## Schizosaccharomyces pombe sup45 – Eukaryotic peptide chain release factor subunit 1

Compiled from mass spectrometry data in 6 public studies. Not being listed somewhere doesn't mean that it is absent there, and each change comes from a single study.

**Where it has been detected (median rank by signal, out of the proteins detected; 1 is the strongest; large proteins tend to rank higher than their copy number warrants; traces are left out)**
cultured cells [#430 of 1800 (4 studies, 360 to 510)]

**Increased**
phosphate starvation for 12 h vs phosphate-replete medium [culture medium of Schizosaccharomyces pombe cells grown in defined synthetic medium for 12 h]: 1.7-fold (n=3)

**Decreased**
phosphate-free medium for 4 h vs before starvation [Schizosaccharomyces pombe whole-cell lysates]: 1.3-fold
phosphate-free medium for 8 h vs before starvation [Schizosaccharomyces pombe whole-cell lysates]: 1.5-fold
phosphate-free medium for 12 h vs before starvation [Schizosaccharomyces pombe whole-cell lysates]: 1.4-fold
phosphate-free medium for 24 h vs before starvation [Schizosaccharomyces pombe whole-cell lysates]: 1.5-fold